Title: SRF1 (Regulator of phospholipase D SRF1) in Saccharomyces cerevisiae [Q12516]

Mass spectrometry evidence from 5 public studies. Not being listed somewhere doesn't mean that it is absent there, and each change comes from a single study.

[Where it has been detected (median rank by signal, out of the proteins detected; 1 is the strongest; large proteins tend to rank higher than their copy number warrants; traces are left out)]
cultured cells	no. 2200 of 3700 (1 study)

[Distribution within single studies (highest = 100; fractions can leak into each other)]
fractions of cultured cells: ER membranes, Rtn1 immunoisolation 100, carbonate-washed membranes 88, crude membranes 40, whole 24

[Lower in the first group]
nitrogen limitation (C/N 50) vs carbon limitation [Saccharomyces cerevisiae chemostat cultures at dilution rate 0.2 per hour]: 1.6× (n=2)
Zeocin vs untreated, in wild-type cells [chromatin fraction of alpha-factor G1-arrested Saccharomyces cerevisiae cells]: 1.4× (n=3)

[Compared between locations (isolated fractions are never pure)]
Elo3-isolated ER membranes vs whole cell lysate [Saccharomyces cerevisiae cells expressing Elo3 bait grown in SCD complete medium]: 11× higher (n=3)
Rtn1-isolated ER membranes vs whole cell lysate [Saccharomyces cerevisiae cells expressing Rtn1 bait grown in SCD complete medium]: 12× higher (n=3)

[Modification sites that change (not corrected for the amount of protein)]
S152 phosphorylation (Q12516): 8 days of starvation vs exponential growth, both untreated [Saccharomyces cerevisiae cells grown in SD medium]: quantified only in day 8 untreated (n=3)
S45 phosphorylation (Q12516): 8 days of starvation vs exponential growth, both untreated [Saccharomyces cerevisiae cells grown in SD medium]: 3.9× lower (n=3)